Dmel\CG33217 RE15216p in Drosophila melanogaster [Q8MS38]

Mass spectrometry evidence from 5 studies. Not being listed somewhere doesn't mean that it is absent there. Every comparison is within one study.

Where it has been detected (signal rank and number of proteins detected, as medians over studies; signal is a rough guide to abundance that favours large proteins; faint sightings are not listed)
* larva	no. 1600 of 5000 (1 study)
* S2R+ cells	no. 2900 of 4200 (1 study)
* prepupa	no. 3700 of 6900 (1 study)

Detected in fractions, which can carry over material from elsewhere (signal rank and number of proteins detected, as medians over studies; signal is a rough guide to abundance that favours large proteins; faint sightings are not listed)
* embryo, nuclear matrix	no. 260 of 1300 (1 study)
* Kc167 cells, nucleus	no. 460 of 3600 (1 study)

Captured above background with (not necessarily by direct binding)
* cytosolic V5-TurboID vs lacZ without TurboID, in NeutrAvidin pull-downs of biotinylated proteins from fat body of Drosophila melanogaster larvae 0 h after wing imaginal disc ablation: 9.9-fold (n=3)
* cytosolic V5-TurboID vs lacZ without TurboID, in NeutrAvidin pull-downs of biotinylated proteins from fat body of non-ablated Drosophila melanogaster larvae, sampled at the 0 h time point: 20-fold (n=3)
* Golgi Mgat2-TurboID vs lacZ without TurboID, in NeutrAvidin pull-downs of biotinylated proteins from fat body of non-ablated Drosophila melanogaster larvae, sampled at the 6 h time point: 3.7-fold (n=3)